Chaetomium thermophilum CTHT_0049790 (P-type Na(+) transporter)

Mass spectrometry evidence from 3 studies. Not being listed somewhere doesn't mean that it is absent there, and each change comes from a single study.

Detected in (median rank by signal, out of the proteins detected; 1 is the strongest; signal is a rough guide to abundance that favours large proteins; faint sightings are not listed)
* mycelium  #850 of 3700 (1 study)
* cultured cells  #2300 of 5000 (1 study)

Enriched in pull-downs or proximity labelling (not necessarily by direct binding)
* ribosome-pellet fraction of anti-FLAG pull-downs from Chaetomium thermophilum membranes | SND3-TwinStrep/CCDC47-FLAG pull-down vs wild-type control pull-down, both in the ribosome-pellet fraction | quantified only in SND3/CCDC47 pellet (n=4)